**Transcription cofactor HES-6 (HES6) in Homo sapiens**

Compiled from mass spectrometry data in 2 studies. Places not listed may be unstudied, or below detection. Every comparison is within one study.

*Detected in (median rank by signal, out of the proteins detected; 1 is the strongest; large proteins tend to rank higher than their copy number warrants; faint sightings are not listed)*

Merkel cell carcinoma xenograft tumor (Homo sapiens with Mus musculus): #4900 of 11000 (1 study)

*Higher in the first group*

day 1 vs day 0 of neuronal differentiation — H9 human embryonic stem cells differentiating into induced neurons by NGN2 induction — 7.6× (n=2)
day 2 vs day 0 of neuronal differentiation — H9 human embryonic stem cells differentiating into induced neurons by NGN2 induction — 5.9× (n=2)
day 4 vs day 0 of neuronal differentiation — H9 human embryonic stem cells differentiating into induced neurons by NGN2 induction — 4.6× (n=2)
day 6 vs day 0 of neuronal differentiation — H9 human embryonic stem cells differentiating into induced neurons by NGN2 induction — 5.1× (n=2); this study has 3 more such comparisons